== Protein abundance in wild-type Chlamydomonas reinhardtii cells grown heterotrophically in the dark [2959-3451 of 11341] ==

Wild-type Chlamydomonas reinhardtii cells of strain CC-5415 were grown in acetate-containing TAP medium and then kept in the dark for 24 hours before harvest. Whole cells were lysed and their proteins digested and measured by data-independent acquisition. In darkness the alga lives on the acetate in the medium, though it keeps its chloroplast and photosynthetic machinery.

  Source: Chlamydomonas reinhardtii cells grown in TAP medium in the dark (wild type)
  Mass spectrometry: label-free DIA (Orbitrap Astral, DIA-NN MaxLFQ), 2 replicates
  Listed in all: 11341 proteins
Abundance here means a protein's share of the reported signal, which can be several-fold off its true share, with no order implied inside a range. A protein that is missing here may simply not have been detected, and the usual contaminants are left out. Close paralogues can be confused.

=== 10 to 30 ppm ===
CAH2 (Carbonic anhydrase 2); CCS1 (Cytochrome c biogenesis protein CCS1, chloroplastic); CFAP126 (Protein Flattop homolog); CFAP53 (Cilia- and flagella-associated protein 53); CHLREDRAFT_24358 (Tektin); CHLRE_01g004000v5 (Uncharacterized protein); CHLRE_01g004400v5 (Uncharacterized protein); CHLRE_01g006150v5 (Tr-type G domain-containing protein); CHLRE_01g010700v5 (t-SNARE coiled-coil homology domain-containing protein); CHLRE_01g013300v5 (Protease Do-like PDZ domain-containing protein); CHLRE_01g015950v5 (Threonylcarbamoyl-AMP synthase); CHLRE_01g019600v5 (Uncharacterized protein); CHLRE_01g021650v5 (Uncharacterized protein); CHLRE_01g022350v5 (ATP-dependent RNA helicase); CHLRE_01g023150v5 (DNA replication licensing factor MCM5); CHLRE_01g024650v5 (C-type lectin domain-containing protein); CHLRE_01g026200v5 (Pentacotripeptide-repeat region of PRORP domain-containing protein).
CHLRE_01g026650v5 (MoaB/Mog domain-containing protein); CHLRE_01g027150v5 (Uncharacterized protein); CHLRE_01g027200v5 (Ubiquitin-conjugating enzyme E2 H); CHLRE_01g028600v5 (Ketoreductase domain-containing protein); CHLRE_01g029050v5 (CTLH domain-containing protein); CHLRE_01g030050v5 (Uncharacterized protein); CHLRE_01g034380v5 (RanBP2-type domain-containing protein); CHLRE_01g037800v5 (Thioredoxin domain-containing protein); CHLRE_01g039350v5 (NADPH--hemoprotein reductase); CHLRE_01g041000v5 (Nascent polypeptide-associated complex subunit alpha-like UBA domain-containing protein); CHLRE_01g043000v5 (Radical SAM core domain-containing protein); CHLRE_01g045600v5 (non-specific serine/threonine protein kinase); CHLRE_01g046850v5 (E2 ubiquitin-conjugating enzyme); CHLRE_01g047600v5 (Uncharacterized protein); CHLRE_01g048750v5 (PROP1-like PPR domain-containing protein); CHLRE_01g049600v5 (CGL160/ATPI domain-containing protein); CHLRE_01g051100v5 (SKI-interacting protein SKIP SNW domain-containing protein).
CHLRE_01g053288v5 (RNA 3'-terminal-phosphate cyclase (ATP)); CHLRE_01g054700v5 (Uncharacterized protein); CHLRE_01g055550v5 (Uncharacterized protein); CHLRE_02g073750v5 (Kinesin-like protein); CHLRE_02g073900v5 (Uncharacterized protein); CHLRE_02g074150v5 (histidine kinase); CHLRE_02g074300v5 (Nucleolar pre-ribosomal-associated protein 1 N-terminal domain-containing protein); CHLRE_02g075650v5 (Uncharacterized protein); CHLRE_02g077600v5 (Flagellar associated protein); CHLRE_02g081100v5 (GRAM domain-containing protein); CHLRE_02g086887v5 (Peptidase S59 domain-containing protein); CHLRE_02g087450v5 (DUF155 domain-containing protein); CHLRE_02g090400v5 (Uncharacterized protein); CHLRE_02g090650v5 (Sec20 C-terminal domain-containing protein); CHLRE_02g093300v5 (Beta-catenin-like protein 1 N-terminal domain-containing protein); CHLRE_02g095100v5 (Pyridoxamine 5'-phosphate oxidase Alr4036 family FMN-binding domain-containing protein); CHLRE_02g095101v5 (RRM domain-containing protein).
CHLRE_02g095106v5 (Uncharacterized protein); CHLRE_02g095133v5 (NAD(P)-binding domain-containing protein); CHLRE_02g095850v5 (RRP15-like protein); CHLRE_02g097050v5 (Glycosyltransferase family 92 protein); CHLRE_02g097300v5 (At4g15545-like C-terminal domain-containing protein); CHLRE_02g100050v5 (Prolyl 4-hydroxylase alpha subunit domain-containing protein); CHLRE_02g102450v5 (Uncharacterized protein); CHLRE_02g103050v5 (Uncharacterized protein); CHLRE_02g106300v5 (Uncharacterized protein); CHLRE_02g107950v5 (Uncharacterized protein); CHLRE_02g108400v5 (Dolichyl-diphosphooligosaccharide--protein glycosyltransferase subunit DAD1); CHLRE_02g109050v5 (RAP domain-containing protein); CHLRE_02g109600v5 (Inositol-1-monophosphatase); CHLRE_02g111000v5 (Nucleotide-diphospho-sugar transferase domain-containing protein); CHLRE_02g112650v5 (HIG1 domain-containing protein); CHLRE_02g113700v5 (UVR domain-containing protein); CHLRE_02g114250v5 (1,4-dihydroxy-2-naphthoyl-CoA synthase).
CHLRE_02g116450v5 (Ribulose-phosphate 3-epimerase); CHLRE_02g119000v5 (Uncharacterized protein); CHLRE_02g141250v5 (protein-serine/threonine phosphatase); CHLRE_02g141706v5 (Era-type G domain-containing protein); CHLRE_02g143667v5 (Plastid lipid-associated protein/fibrillin conserved domain-containing protein); CHLRE_02g144002v5 (Pseudouridine synthase RsuA/RluA-like domain-containing protein); CHLRE_02g144450v5 (Uncharacterized protein); CHLRE_02g144700v5 (Phosphate transporter); CHLRE_02g145100v5 (Calcium-transporting ATPase); CHLRE_02g146600v5 (MHD domain-containing protein); CHLRE_02g147500v5 (Uncharacterized protein); CHLRE_03g144064v5 (PDZ domain-containing protein); CHLRE_03g144767v5 (Diphthine--ammonia ligase); CHLRE_03g145227v5 (Vta1/callose synthase N-terminal domain-containing protein); CHLRE_03g145427v5 (Protein-S-isoprenylcysteine O-methyltransferase); CHLRE_03g148300v5 (Uncharacterized protein); CHLRE_03g150450v5 (Uncharacterized protein).
CHLRE_03g150900v5 (Uncharacterized protein); CHLRE_03g151200v5 (Uncharacterized protein); CHLRE_03g157300v5 (poly(A)-specific ribonuclease); CHLRE_03g157800v5 (Uncharacterized protein); CHLRE_03g158600v5 (Uncharacterized protein); CHLRE_03g159650v5 (Elongation factor Tu, chloroplastic); CHLRE_03g162150v5 (Uncharacterized protein); CHLRE_03g163700v5 (Uncharacterized protein); CHLRE_03g166650v5 (ATP-dependent RNA helicase); CHLRE_03g168350v5 (Clp1 P-loop domain-containing protein); CHLRE_03g171600v5 (Survival protein SurE-like phosphatase/nucleotidase domain-containing protein); CHLRE_03g173900v5 (RING-type E3 ubiquitin transferase); CHLRE_03g174300v5 (Uncharacterized protein); CHLRE_03g176400v5 (Protein kinase domain-containing protein); CHLRE_03g178650v5 (DNA replication licensing factor MCM6); CHLRE_03g179941v5 (Uncharacterized protein); CHLRE_03g180700v5 (Uncharacterized protein).
CHLRE_03g182500v5 (Signal recognition particle subunit SRP72); CHLRE_03g184700v5 (Peptidase C14 caspase domain-containing protein); CHLRE_03g190200v5 (Uncharacterized protein); CHLRE_03g191250v5 (Uncharacterized protein); CHLRE_03g193150v5 (Uncharacterized protein); CHLRE_03g193350v5 (Uncharacterized protein); CHLRE_03g195500v5 (Patatin); CHLRE_03g196150v5 (Uncharacterized protein); CHLRE_03g199983v5 (Serine/threonine-protein phosphatase); CHLRE_03g200650v5 (Chitinase domain-containing protein 1); CHLRE_03g200950v5 (Uncharacterized protein); CHLRE_03g201300v5 (DOMON domain-containing protein); CHLRE_03g204100v5 (EGF-like domain-containing protein); CHLRE_03g205800v5 (Uncharacterized protein); CHLRE_03g206850v5 (Uncharacterized protein); CHLRE_03g207800v5 (Enoyl reductase (ER) domain-containing protein); CHLRE_04g213450v5 (Subunit of the ESCRT-III complex).
CHLRE_04g217910v5 (Uncharacterized protein); CHLRE_04g217930v5 (Senescence domain-containing protein); CHLRE_04g218750v5 (Uncharacterized protein); CHLRE_04g218850v5 (Brix domain-containing protein); CHLRE_04g219000v5 (AAA+ ATPase domain-containing protein); CHLRE_04g224500v5 (ABC transporter domain-containing protein); CHLRE_04g224800v5 (Uncharacterized protein); CHLRE_04g225200v5 (Uncharacterized protein); CHLRE_04g225600v5 (Uncharacterized protein); CHLRE_04g225650v5 (Uncharacterized protein); CHLRE_04g226800v5 (CBM20 domain-containing protein); CHLRE_04g227350v5 (CCR4-NOT transcription complex subunit 3); CHLRE_04g227900v5 (Uncharacterized protein); CHLRE_04g229000v5 (Inositol-pentakisphosphate 2-kinase); CHLRE_04g230144v5 (serine C-palmitoyltransferase); CHLRE_05g234100v5 (Cytochrome P450); CHLRE_05g234655v5 (Protein phosphatase 1 regulatory subunit 7).
CHLRE_05g234665v5 (Beta-adaptin appendage C-terminal subdomain domain-containing protein); CHLRE_05g235550v5 (Uncharacterized protein); CHLRE_05g244050v5 (Uncharacterized protein); CHLRE_05g245102v5 (Uncharacterized protein); CHLRE_05g246400v5 (Uncharacterized protein); CHLRE_05g248150v5 (Phospholipid/glycerol acyltransferase domain-containing protein); CHLRE_06g251900v5 (Membrane insertase YidC/Oxa/ALB C-terminal domain-containing protein); CHLRE_06g258600v5 (Dienelactone hydrolase domain-containing protein); CHLRE_06g265550v5 (Uncharacterized protein); CHLRE_06g268200v5 (Uncharacterized protein); CHLRE_06g268800v5 (Uncharacterized protein); CHLRE_06g270750v5 (Uncharacterized protein); CHLRE_06g273050v5 (Uncharacterized protein); CHLRE_06g278154v5 (Non-canonical E2 ubiquitin-conjugating enzyme C-terminal domain-containing protein); CHLRE_06g278157v5 (ADP-ribosylhydrolase ARH3); CHLRE_06g278196v5 (MaoC-like domain-containing protein); CHLRE_06g278202v5 (Inositol-1-monophosphatase).
CHLRE_06g278203v5 (Uncharacterized protein); CHLRE_06g278220v5 (EGF-like domain-containing protein); CHLRE_06g278238v5 (Small EDRK-rich factor-like N-terminal domain-containing protein); CHLRE_06g278350v5 (Uncharacterized protein); CHLRE_06g279000v5 (Proteasome subunit beta); CHLRE_06g280500v5 (protein-serine/threonine phosphatase); CHLRE_06g283500v5 (Uncharacterized protein); CHLRE_06g291150v5 (RNA helicase); CHLRE_06g296400v5 (Isovaleryl-CoA dehydrogenase, mitochondrial); CHLRE_06g297600v5 (Flavin reductase like domain-containing protein); CHLRE_06g299000v5 (Uncharacterized protein); CHLRE_06g299350v5 (Transmembrane protein 45B); CHLRE_06g302600v5 (VHS domain-containing protein); CHLRE_06g304600v5 (Rhodanese domain-containing protein); CHLRE_06g304850v5 (MINDY deubiquitinase domain-containing protein); CHLRE_06g308150v5 (J domain-containing protein); CHLRE_07g314550v5 (tRNA (guanine-N(7)-)-methyltransferase).
CHLRE_07g314600v5 (ribose-5-phosphate isomerase); CHLRE_07g315400v5 (Uncharacterized protein); CHLRE_07g317850v5 (Uncharacterized protein); CHLRE_07g318000v5 (NECAP PHear domain-containing protein); CHLRE_07g318350v5 (Uncharacterized protein); CHLRE_07g319950v5 (Uncharacterized protein); CHLRE_07g320600v5 (Uncharacterized protein); CHLRE_07g322176v5 (DNA-directed RNA polymerase subunit beta); CHLRE_07g322800v5 (Uncharacterized protein); CHLRE_07g325715v5 (VLRF1 domain-containing protein); CHLRE_07g325762v5 (ATPase AAA-type core domain-containing protein); CHLRE_07g330450v5 (KOW domain-containing protein); CHLRE_07g331250v5 (Spermatogenesis-associated protein 20-like TRX domain-containing protein); CHLRE_07g332050v5 (Uncharacterized protein); CHLRE_07g332800v5 (U3 small nucleolar RNA-associated protein 22); CHLRE_07g334250v5 (SET domain-containing protein); CHLRE_07g336850v5 (Macro domain-containing protein).
CHLRE_07g340450v5 (Fibrocystin-L); CHLRE_07g340650v5 (ER membrane protein complex subunit 7 beta-sandwich domain-containing protein); CHLRE_07g343850v5 (Armadillo repeat-containing protein 6); CHLRE_07g344050v5 (U3 small nucleolar RNA-associated protein 13 C-terminal domain-containing protein); CHLRE_07g348850v5 (Uncharacterized protein); CHLRE_07g351000v5 (Uncharacterized protein); CHLRE_07g351750v5 (rRNA processing protein EBP2); CHLRE_07g353230v5 (ADP-ribosylhydrolase ARH3); CHLRE_07g354500v5 (HSF-type DNA-binding domain-containing protein); CHLRE_08g358350v5 (Uncharacterized protein); CHLRE_08g358579v5 (Uncharacterized protein); CHLRE_08g358900v5 (Hypoxanthine phosphoribosyltransferase); CHLRE_08g360600v5 (ERD4-related membrane protein); CHLRE_08g362650v5 (Uncharacterized protein); CHLRE_08g367200v5 (Uncharacterized protein); CHLRE_08g371650v5 (Uncharacterized protein); CHLRE_08g371957v5 (Raptor N-terminal CASPase-like domain-containing protein).
CHLRE_08g372500v5 (Elongator complex protein 1); CHLRE_08g373050v5 (Uncharacterized protein); CHLRE_08g374300v5 (Ataxin-10 domain-containing protein); CHLRE_08g378200v5 (NAD(P)H-hydrate epimerase); CHLRE_08g378250v5 (protein-histidine N-methyltransferase); CHLRE_08g378900v5 (NADH-ubiquinone oxidoreductase chain 3); CHLRE_08g379500v5 (Protein kinase domain-containing protein); CHLRE_08g383050v5 (AB hydrolase-1 domain-containing protein); CHLRE_08g383101v5 (Fibronectin type-III domain-containing protein); CHLRE_09g386550v5 (Uncharacterized protein); CHLRE_09g386747v5 (Methyltransferase FkbM domain-containing protein); CHLRE_09g386912v5 (Acyltransferase); CHLRE_09g390282v5 (Uncharacterized protein); CHLRE_09g391650v5 (Uncharacterized protein); CHLRE_09g391801v5 (Peptidase M43 pregnancy-associated plasma-A domain-containing protein); CHLRE_09g392655v5 (C2 NT-type domain-containing protein); CHLRE_09g393350v5 (Uncharacterized protein).
CHLRE_09g393900v5 (GTP cyclohydrolase II); CHLRE_09g393954v5 (Uncharacterized protein); CHLRE_09g394350v5 (Uncharacterized protein); CHLRE_09g394547v5 (CBM20 domain-containing protein); CHLRE_09g395325v5 (DUF1764-domain-containing protein); CHLRE_09g396624v5 (RING-type domain-containing protein); CHLRE_09g398700v5 (Uncharacterized protein); CHLRE_09g399178v5 (MPN domain-containing protein); CHLRE_09g400367v5 (Uncharacterized protein); CHLRE_09g401350v5 (Plastid lipid-associated protein/fibrillin conserved domain-containing protein); CHLRE_09g404100v5 (Chloride channel protein); CHLRE_09g406400v5 (P-type Cu(+) transporter); CHLRE_09g414850v5 (Amine oxidase domain-containing protein); CHLRE_09g416650v5 (Glycosyltransferase); CHLRE_10g417750v5 (Patatin); CHLRE_10g419550v5 (Cyclic phosphodiesterase); CHLRE_10g422700v5 (Methyltransferase type 11 domain-containing protein).
CHLRE_10g424850v5 (Uncharacterized protein); CHLRE_10g426000v5 (Ubiquitin-related modifier 1 homolog); CHLRE_10g426250v5 (Pre-rRNA-processing protein TSR2); CHLRE_10g428850v5 (Dynein light chain 9); CHLRE_10g430350v5 (Uncharacterized protein); CHLRE_10g431800v5 (Arylsulfatase); CHLRE_10g436100v5 (Protein kinase domain-containing protein); CHLRE_10g436950v5 (TLDc domain-containing protein); CHLRE_10g438200v5 (RanBP-type and C3HC4-type zinc finger-containing protein 1); CHLRE_10g438700v5 (Small-subunit processome Utp12 domain-containing protein); CHLRE_10g441000v5 (TFIIS N-terminal domain-containing protein); CHLRE_10g442200v5 (Ketoreductase domain-containing protein); CHLRE_10g442950v5 (Metallo-beta-lactamase domain-containing protein); CHLRE_10g443350v5 (Uncharacterized protein); CHLRE_10g443550v5 (protein-serine/threonine phosphatase); CHLRE_10g446350v5 (PsbP C-terminal domain-containing protein); CHLRE_10g446500v5 (Uncharacterized protein).
CHLRE_10g446900v5 (Uncharacterized protein); CHLRE_10g448650v5 (DAGKc domain-containing protein); CHLRE_10g449350v5 (peptidyl-tRNA hydrolase); CHLRE_10g450450v5 (Uncharacterized protein); CHLRE_10g452600v5 (rRNA-processing protein EFG1); CHLRE_10g454100v5 (Brix domain-containing protein); CHLRE_10g454250v5 (peptidylprolyl isomerase); CHLRE_10g456900v5 (5'-nucleotidase); CHLRE_10g457750v5 (STAS domain-containing protein); CHLRE_10g459600v5 (CCAAT-binding factor domain-containing protein); CHLRE_10g460750v5 (Uncharacterized protein); CHLRE_10g463350v5 (Uncharacterized protein); CHLRE_10g465900v5 (cyclin-dependent kinase); CHLRE_11g467544v5 (isopentenyl-diphosphate Delta-isomerase); CHLRE_11g467568v5 (non-specific serine/threonine protein kinase); CHLRE_11g467595v5 (C2 domain-containing protein); CHLRE_11g467630v5 (Amidase domain-containing protein).
CHLRE_11g467647v5 (COP9 signalosome complex subunit 6); CHLRE_11g467692v5 (Uncharacterized protein); CHLRE_11g467705v5 (V-type proton ATPase subunit a); CHLRE_11g467712v5 (CBM20 domain-containing protein); CHLRE_11g467759v5 (Uncharacterized protein); CHLRE_11g468500v5 (Purple acid phosphatase); CHLRE_11g469150v5 (Uncharacterized protein); CHLRE_11g475000v5 (Intraflagellar transport protein 121); CHLRE_11g476200v5 (C3H1-type domain-containing protein); CHLRE_11g478950v5 (Uncharacterized protein); CHLRE_11g482300v5 (Spermatogenesis-associated protein 17); CHLRE_11g482450v5 (Uncharacterized protein); CHLRE_12g483500v5 (Peroxin/Ferlin domain-containing protein); CHLRE_12g486400v5 (Rab-GAP TBC domain-containing protein); CHLRE_12g487150v5 (Histidine phosphatase family protein); CHLRE_12g487400v5 (Defective in cullin neddylation protein); CHLRE_12g488450v5 (Uncharacterized protein).
CHLRE_12g489150v5 (SH2 domain-containing protein); CHLRE_12g490550v5 (Uncharacterized protein); CHLRE_12g490850v5 (Importin N-terminal domain-containing protein); CHLRE_12g492650v5 (FAS1 domain-containing protein); CHLRE_12g495500v5 (Uncharacterized protein); CHLRE_12g499150v5 (Uncharacterized protein); CHLRE_12g501800v5 (Uncharacterized protein); CHLRE_12g502050v5 (Uncharacterized protein); CHLRE_12g502800v5 (BING4 C-terminal domain-containing protein); CHLRE_12g503400v5 (Pre-mRNA-splicing factor 38); CHLRE_12g503600v5 (Disease resistance R13L4/SHOC-2-like LRR domain-containing protein); CHLRE_12g505200v5 (DEAD box RNA helicase); CHLRE_12g505750v5 (DNA-directed RNA polymerase subunit); CHLRE_12g506650v5 (RIC1 C-terminal alpha solenoid region domain-containing protein); CHLRE_12g507300v5 (Ribosome biogenesis protein NSA2 homolog); CHLRE_12g508850v5 (Uncharacterized protein); CHLRE_12g509000v5 (Mitogen-activated protein kinase).
CHLRE_12g509950v5 (Nucleotide-diphospho-sugar transferase domain-containing protein); CHLRE_12g510150v5 (Uncharacterized protein); CHLRE_12g511100v5 (Tim44-like domain-containing protein); CHLRE_12g511200v5 (NADH dehydrogenase [ubiquinone] iron-sulfur protein 5); CHLRE_12g514800v5 (Maf-like protein); CHLRE_12g515700v5 (Uncharacterized protein); CHLRE_12g518107v5 (Uncharacterized protein); CHLRE_12g520173v5 (DNA2/NAM7 helicase-like C-terminal domain-containing protein); CHLRE_12g520300v5 (Uncharacterized protein); CHLRE_12g520550v5 (Importin N-terminal domain-containing protein); CHLRE_12g520650v5 (Tubby C-terminal domain-containing protein); CHLRE_12g522550v5 (Kinesin-like protein); CHLRE_12g524600v5 (AB hydrolase-1 domain-containing protein); CHLRE_12g525650v5 (cysteine desulfurase); CHLRE_12g525700v5 (Holocytochrome c-type synthase); CHLRE_12g529000v5 (Uncharacterized protein); CHLRE_12g537671v5 (SNF2 super family).
CHLRE_12g538000v5 (WW domain-containing protein); CHLRE_12g540400v5 (Uncharacterized protein); CHLRE_12g542300v5 (Uncharacterized protein); CHLRE_12g543900v5 (protein-tyrosine-phosphatase); CHLRE_12g544000v5 (NADP-dependent oxidoreductase domain-containing protein); CHLRE_12g545177v5 (Ribosome-recycling factor, chloroplastic); CHLRE_12g551500v5 (J domain-containing protein); CHLRE_12g552900v5 (Uncharacterized protein); CHLRE_12g553550v5 (GYF domain-containing protein); CHLRE_12g554700v5 (R-SNARE protein, Sec22-family); CHLRE_12g555350v5 (Protein RER1); CHLRE_12g555450v5 (Inositol polyphosphate multikinase); CHLRE_12g556100v5 (RNA-polymerase II-associated protein 3-like C-terminal domain-containing protein); CHLRE_12g558050v5 (Uncharacterized protein); CHLRE_12g561200v5 (Coatomer subunit zeta); CHLRE_12g561500v5 (Uncharacterized protein); CHLRE_13g562750v5 (Uncharacterized protein).
CHLRE_13g564050v5 (PsbP C-terminal domain-containing protein); CHLRE_13g566850v5 (Uncharacterized protein); CHLRE_13g569200v5 (Signal recognition particle 54 kDa protein); CHLRE_13g571650v5 (DNA-directed RNA polymerases I, II, and III subunit RPABC5); CHLRE_13g573800v5 (Uridine kinase); CHLRE_13g580500v5 (NECAP PHear domain-containing protein); CHLRE_13g581400v5 (ADP,ATP carrier protein); CHLRE_13g581850v5 (Protein kinase domain-containing protein); CHLRE_13g581900v5 (SET domain-containing protein); CHLRE_13g582201v5 (Nudix hydrolase domain-containing protein); CHLRE_13g582800v5 (ATP-grasp domain-containing protein); CHLRE_13g584250v5 (Uncharacterized protein); CHLRE_13g585900v5 (Leucine aminopeptidase); CHLRE_13g587000v5 (Uncharacterized protein); CHLRE_13g587100v5 (Uncharacterized protein); CHLRE_13g588700v5 (Uncharacterized protein); CHLRE_13g589167v5 (Uncharacterized protein).
CHLRE_13g605200v5 (Peptidase M11 gametolysin domain-containing protein); CHLRE_13g606550v5 (Uncharacterized protein); CHLRE_13g607300v5 (Mitogen-activated protein kinase); CHLRE_13g607600v5 (FAD synthase); CHLRE_13g607900v5 (Uncharacterized protein); CHLRE_14g609400v5 (Peptide-methionine (S)-S-oxide reductase); CHLRE_14g609850v5 (Pherophorin domain-containing protein); CHLRE_14g611100v5 (Uncharacterized protein); CHLRE_14g611950v5 (Uncharacterized protein); CHLRE_14g612500v5 (Protein farnesyltransferase subunit beta); CHLRE_14g614850v5 (Flagellar associated protein); CHLRE_14g617450v5 (Uncharacterized protein); CHLRE_14g618950v5 (ER membrane protein complex subunit 10); CHLRE_14g623800v5 (N-acetyltransferase domain-containing protein); CHLRE_14g625450v5 (MPBQ/MBSQ family SAM-binding methyltransferase profile domain-containing protein); CHLRE_14g627050v5 (Uncharacterized protein); CHLRE_14g629650v5 (Urease accessory protein UreH-like transmembrane domain-containing protein).
CHLRE_14g629750v5 (Malic enzyme); CHLRE_14g630301v5 (CRM domain-containing protein); CHLRE_14g630883v5 (Uncharacterized protein); CHLRE_14g632050v5 (C2 domain-containing protein); CHLRE_14g633650v5 (PRP1 splicing factor N-terminal domain-containing protein); CHLRE_14g633700v5 (Uncharacterized protein); CHLRE_15g637100v5 (Ubiquilin); CHLRE_15g639650v5 (RAP domain-containing protein); CHLRE_16g647500v5 (Peptidase M16 C-terminal domain-containing protein); CHLRE_16g649600v5 (Uncharacterized protein); CHLRE_16g650050v5 (Rhodanese domain-containing protein); CHLRE_16g652900v5 (RRM domain-containing protein); CHLRE_16g660390v5 (Sulfotransferase domain-containing protein); CHLRE_16g663400v5 (Uncharacterized protein); CHLRE_16g663450v5 (Uncharacterized protein); CHLRE_16g664500v5 (ADP-ribosylation factor-like protein 6); CHLRE_16g665600v5 (non-specific serine/threonine protein kinase).
CHLRE_16g668350v5 (Uncharacterized protein); CHLRE_16g670261v5 (Vacuolar protein 14 C-terminal Fig4-binding domain-containing protein); CHLRE_16g671000v5 (FAD/NAD(P)-binding domain-containing protein); CHLRE_16g672397v5 (protein-serine/threonine phosphatase); CHLRE_16g673617v5 (Prokaryotic-type class I peptide chain release factors domain-containing protein); CHLRE_16g673700v5 (Bms1-type G domain-containing protein); CHLRE_16g673953v5 (peptidylprolyl isomerase); CHLRE_16g674300v5 (Uncharacterized protein); CHLRE_16g674964v5 (Pirin-like protein); CHLRE_16g677205v5 (Alpha-2-macroglobulin domain-containing protein); CHLRE_16g677850v5 (Uncharacterized protein); CHLRE_16g679150v5 (Amidohydrolase-related domain-containing protein); CHLRE_16g679450v5 (PIN domain-containing protein); CHLRE_16g679669v5 (2-C-methyl-D-erythritol 4-phosphate cytidylyltransferase, chloroplastic); CHLRE_16g680450v5 (DUF7906 domain-containing protein); CHLRE_16g680600v5 (Uncharacterized protein); CHLRE_16g683150v5 (Uncharacterized protein).
CHLRE_16g683300v5 (Uncharacterized protein); CHLRE_16g683350v5 (HotDog ACOT-type domain-containing protein); CHLRE_16g683371v5 (ornithine decarboxylase); CHLRE_16g684700v5 (Uncharacterized protein); CHLRE_16g685450v5 (AAA+ ATPase domain-containing protein); CHLRE_16g685700v5 (Uncharacterized protein); CHLRE_16g687301v5 (Uncharacterized protein); CHLRE_16g687518v5 (Translation initiation factor eIF2B subunit alpha); CHLRE_16g690300v5 (PDZ domain-containing protein); CHLRE_16g692800v5 (NADP-dependent oxidoreductase domain-containing protein); CHLRE_16g694208v5 (PHD-type domain-containing protein); CHLRE_16g695450v5 (RRM domain-containing protein); CHLRE_16g695800v5 (CBM20 domain-containing protein); CHLRE_16g695850v5 (Uncharacterized protein); CHLRE_17g698950v5 (18S rRNA aminocarboxypropyltransferase); CHLRE_17g699600v5 (Uncharacterized protein); CHLRE_17g701050v5 (C2H2-type domain-containing protein).
CHLRE_17g703200v5 (CRAL-TRIO domain-containing protein); CHLRE_17g714400v5 (Uncharacterized protein); CHLRE_17g714900v5 (Uncharacterized protein); CHLRE_17g715000v5 (33 kDa chaperonin); CHLRE_17g715900v5 (Bifunctional dihydrofolate reductase-thymidylate synthase); CHLRE_17g717000v5 (Lon N-terminal domain-containing protein); CHLRE_17g719400v5 (SET domain-containing protein); CHLRE_17g721250v5 (Uncharacterized protein); CHLRE_17g721450v5 (Uncharacterized protein); CHLRE_17g721600v5 (USP domain-containing protein); CHLRE_17g722050v5 (Histone deacetylase complex subunit SAP30 Sin3 binding domain-containing protein); CHLRE_17g722800v5 (Uncharacterized protein); CHLRE_17g723150v5 (Endoplasmic reticulum oxidoreductin 1); CHLRE_17g724950v5 (PIN domain-containing protein); CHLRE_17g726000v5 (tRNA nucleotidyltransferase/poly(A) polymerase RNA and SrmB- binding domain-containing protein); CHLRE_17g728950v5 (CMP/dCMP-type deaminase domain-containing protein); CHLRE_17g729450v5 (Chloride channel protein).
CHLRE_17g730250v5 (Uncharacterized protein); CHLRE_17g731350v5 (Uncharacterized protein); CHLRE_17g735350v5 (Uncharacterized protein); CHLRE_17g739550v5 (Uncharacterized protein); CHLRE_17g739752v5 (AAA+ ATPase domain-containing protein); CHLRE_17g742050v5 (Cupin 2 conserved barrel domain-containing protein); CHLRE_17g743847v5 (U-box domain-containing protein); CHLRE_17g745847v5 (Uncharacterized protein); CHLRE_17g747147v5 (Uncharacterized protein); CHLRE_17g747247v5 (AAA+ ATPase domain-containing protein); CHLRE_19g750597v5 (Calcium-dependent protein kinase); Cre01.g010000_4532.1.p; Cre01.g800047_4532.1.p; Cre01.g800096_4532.1.p; Cre02.g084300_4532.1.p; Cre02.g092600_4532.1.p; Cre02.g106400_4532.1.p.
Cre02.g142850_4532.1.p; Cre02.g800262_4532.1.p; Cre03.g800413_4532.1.p; Cre03.g800415_4532.1.p; Cre06.g254150_4532.1.p; Cre06.g296750_4532.1.p; Cre06.g800594_4532.1.p; Cre07.g334800_4532.1.p; Cre07.g800860_4532.1.p; Cre09.g390050_4532.1.p; Cre09.g394880_4532.1.p; Cre09.g801017_4532.1.p; Cre10.g801180_4532.1.p; Cre12.g518645_4532.1.p; Cre12.g519500_4532.1.p; Cre12.g522950_4532.1.p; Cre12.g561550_4532.1.p.
Cre13.g570600_4532.1.p; Cre14.g801603_4532.1.p; Cre16.g801996_4532.1.p; Cre17.g702150_4532.1.p; Cre17.g802121_4532.1.p; Cre23.g802172_4532.1.p; D1BLIC (Cytoplasmic dynein 2 light intermediate chain 1); DHC10 (Dynein-1-beta heavy chain, flagellar inner arm I1 complex); DRC10 (Dynein regulatory complex protein 10); DRC3 (Dynein regulatory complex subunit 3); DRC4 (Dynein regulatory complex subunit 4); IFT172 (Intraflagellar transport protein 172); IFT57 (Intraflagellar transport protein 57); IFT81 (Intraflagellar transport protein 81); P12811 (Heat shock 22 kDa protein, chloroplastic); Q39584 (Dynein 18 kDa light chain, flagellar outer arm); TUBG (Tubulin gamma chain).